# Proteome of human BEAS-2B bronchial epithelial cells after 24 h of 5 µM cadmium chloride

Human BEAS-2B bronchial epithelial cells were exposed to 5 µM cadmium chloride, the highest dose studied, for 24 hours and compared with untreated cells. Cadmium binds protein thiols and depletes glutathione, so it triggers metallothionein induction, an oxidative stress (NRF2) response and a heat-shock response to misfolded proteins.

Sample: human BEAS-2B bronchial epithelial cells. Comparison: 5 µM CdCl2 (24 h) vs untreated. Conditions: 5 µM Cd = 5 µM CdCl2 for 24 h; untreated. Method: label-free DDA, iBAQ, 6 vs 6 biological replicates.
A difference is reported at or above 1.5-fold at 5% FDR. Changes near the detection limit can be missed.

Of 2539 proteins tested, 21 were higher and 1 lower in “5 µM Cd” than in “untreated”.

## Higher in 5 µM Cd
Symbol	Protein id	Protein name	Fold change	q
HMOX1	P09601	Heme oxygenase 1	54x	0.001
MT1E	P04732	Metallothionein-1E	17x	0.03
BAG3	O95817	BAG family molecular chaperone regulator 3	15x	0.0004
THBS1	P07996	Thrombospondin-1	7.9x	0.04
MT2A	P02795	Metallothionein-2	5.8x	0.007
AKAP12	Q02952	A-kinase anchor protein 12	5.6x	0.04
PALM2AKAP2	Q9Y2D5	PALM2-AKAP2 fusion protein	4.9x	0.04
TFRC	P02786	Transferrin receptor protein 1	4.4x	0.008
HSPA1B/HSPA1A	P0DMV9	Heat shock 70 kDa protein 1B	3.8x	0.0001
DNAJB1	P25685	DnaJ homolog subfamily B member 1	3.6x	0.0008
EFEMP1	Q12805	EGF-containing fibulin-like extracellular matrix protein 1	3x	0.04
SLC3A2	P08195	Amino acid transporter heavy chain SLC3A2	1.7x	0.04

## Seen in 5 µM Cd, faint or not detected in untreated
Symbol	Protein id	Protein name	Replicates detected
MT1F	P04733	Metallothionein-1F	6/6
MT1G	P13640	Metallothionein-1G	6/6
MT1M	Q8N339	Metallothionein-1M	5/6
LSM2	Q9Y333	U6 snRNA-associated Sm-like protein LSm2	5/6
JUN	P05412	Transcription factor Jun	5/6
CCN2	P29279	CCN family member 2	5/6
CLU	P10909	Clusterin	6/6
STC2	O76061	Stanniocalcin-2	6/6
UBXN8	O00124	UBX domain-containing protein 8	5/6

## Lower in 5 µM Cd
Symbol	Protein id	Name	Fold change	q
RNH1	P13489	Ribonuclease inhibitor	2.8x	0.0004

Heme oxygenase 1 rises about 54-fold, several metallothioneins (MT1E, MT2A, MT1F, MT1G, MT1M) are raised or detected only after exposure, and the chaperones BAG3, HSP70 and DNAJB1 go up. JUN and clusterin are detected only in treated cells, in line with stress signalling. Thrombospondin-1 and CCN2 also increase.